**VIT_11s0037g00570 (Spermidine hydroxycinnamoyl transferase), Vitis vinifera**

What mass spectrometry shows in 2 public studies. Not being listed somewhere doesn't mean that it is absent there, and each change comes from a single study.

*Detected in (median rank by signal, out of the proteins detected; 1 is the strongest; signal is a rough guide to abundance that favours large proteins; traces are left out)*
  leaf (Vitis vinifera with Grapevine red blotch virus): rank 2000 of 3000 (1 study)

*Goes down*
  veraison vs pre-veraison [berry mesocarp of Niagara Rosada grapevine]: quantified only in Pre-veraison (n=3)
  post-veraison vs pre-veraison [berry mesocarp of Niagara Rosada grapevine]: quantified only in Pre-veraison (n=3)